== Negative-mode metabolite profile of human cultured cells carrying a control lentivirus ==

Human cells stably transduced with a control lentiviral vector were transferred to fresh complete medium, collected about 18 hours later and extracted in cold methanol. Small molecules were measured by reversed-phase liquid chromatography with quadrupole time-of-flight mass spectrometry in negative ion mode. These cells are the control line for a study of the pro-apoptotic BCL-2 family protein Noxa.

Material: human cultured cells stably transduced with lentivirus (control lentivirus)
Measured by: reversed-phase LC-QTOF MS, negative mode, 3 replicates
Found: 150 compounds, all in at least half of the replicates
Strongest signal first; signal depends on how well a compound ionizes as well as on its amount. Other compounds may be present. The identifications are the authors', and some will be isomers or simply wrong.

Citric acid; Pyroglutamic acid; Malic acid; Pantothenic acid; 3-Hydroxy-3-methylglutaric acid; trans-Aconitic acid; cis-Aconitic acid; N-Acetylaspartic acid; Glutamic acid; Isocitric acid; N-Acetylserine; N-Acetylglutamic acid; UDP-N-acetylgalactosamine; Glutathione or Glutathione disulfide; Threonine; N-Acetylmethionine; N-Acetylalanine; Maleic acid; Succinic acid; Fumaric acid; N-Acetylneuraminic acid; Stearic acid; 3-Methyl-2-oxovaleric acid; PC 16:0_18:0.
4-Methyl-2-oxovaleric acid; NAD+; Taurine; Hydroxyproline; 5-Aminolevulinic acid; AMP; Palmitic acid; Dehydroascorbic acid; Aspartic acid: found in 2 of 3; Vaccenic acid; FAD; Elaidic acid; Methylmalonic acid; Oleic acid; Lyxose; UMP; Phenylalanine; Xylose; Uracil; Arabinose; Gulonic acid; Gluconic acid; UDP-N-acetylglucosamine; Deoxycytidine.
ADP-glucose; Phenyl acetate; 2-Hydroxy-3-methylbutyric acid; Hydroxyphenyllactic acid; Xanthine; GDP-fucose; 5'-Methylthioadenosine; Citramalic acid; gamma-Linolenic acid; S-Adenosylhomocysteine; dGMP; N-Acetylglycine; alpha-Linolenic acid; Leucine; Isoleucine; Tryptophan; Norleucine; Azelaic acid; Cycloheptanecarboxylic acid; Adipic acid; UDP-glucose; UDP-galactose; Glycine; 3-Methylglutaric acid.
Ophthalmic acid; Glycerol 2-phosphate; Monomethyl glutaric acid; 2-Methylglutaric acid; GDP-mannose; Citraconic acid; Itaconic acid; Acrylic acid: found in 2 of 3; Ethylmalonic acid; Arachidonic acid; Cysteine sulfinic acid; 4-Acetamidobutanoic acid; Hippuric acid; Uridine; Alanine; Phosphocholine; Histidine; Maleamic acid: found in 2 of 3; Tyrosine; Mevalonic acid; gamma-Butyrolactone; Glutaric acid; Diacetyl; Suberic acid.
Pyruvic acid; Cytidine; Methyl beta-D-galactoside; FA 22:6; dGDP or dAMP; Indole-3-acetic acid; Biotin; LPC 16:0; Mannitol; Palmitoleic acid; Heptadecanoic acid; ADP-ribose; GMP; Allantoin; Linoleic acid; Myristic acid; Xanthosine; Dihydroorotic acid: found in 2 of 3; Pyridoxal 5'-phosphate; Hexacosanoic acid; Rhamnose; Fucose 1-phosphate; LPE 18:0; 2-Deoxyglucose.
4-Pyridoxic acid; 3-Methyladipic acid or Pimelic acid; dGTP: found in 2 of 3; Dephospho-CoA; Fructose; Behenic acid; Sebacic acid; Nervonic acid; Xanthosine 5'-phosphate; Glyoxylic acid: found in 2 of 3; Arachidic acid; Phytanic acid; Pterin; Uracil-5-carboxylic acid: found in 2 of 3; Serine: found in 2 of 3; FA 20:1; Citrulline: found in 2 of 3; GDP-glucose: found in 2 of 3; 2-Hydroxy-4-(methylthio)butyric acid: found in 2 of 3; Glycerophosphocholine: found in 2 of 3; Retinoic acid; N-Acetylleucine; Lignoceric acid; Lauric acid.
Tricarballylic acid: found in 2 of 3; 2-Aminoisobutyric acid: found in 2 of 3; Nonanoic acid: found in 2 of 3; Mandelic acid: found in 2 of 3; Inosine: found in 2 of 3; FA 23:0: found in 2 of 3.

Citric acid and other TCA cycle intermediates (malic, cis-aconitic, isocitric, succinic and fumaric acids) rank high, as expected for anion-mode detection of polar intracellular metabolites. Pyroglutamic acid can form from glutamine or glutamate during extraction and ionisation, so its high rank may partly reflect that conversion. Glutathione and its disulfide could not be told apart. The three replicates are aliquots taken from a single culture, so they capture measurement rather than biological variation.